== SPAC29B12.13, Uncharacterized lyase C29B12.13, Schizosaccharomyces pombe ==

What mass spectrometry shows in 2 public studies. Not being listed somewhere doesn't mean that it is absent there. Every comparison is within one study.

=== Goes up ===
* Schizosaccharomyces pombe whole-cell lysates | phosphate-free medium for 4 h vs before starvation | 1.5-fold
* Schizosaccharomyces pombe whole-cell lysates | phosphate-free medium for 8 h vs before starvation | 1.8-fold
* Schizosaccharomyces pombe whole-cell lysates | phosphate-free medium for 12 h vs before starvation | 2.3-fold
* Schizosaccharomyces pombe whole-cell lysates | phosphate-free medium for 24 h vs before starvation | 3.4-fold
* culture medium of Schizosaccharomyces pombe cells grown in defined synthetic medium for 12 h | phosphate starvation for 12 h vs phosphate-replete medium | 2.6-fold (n=3)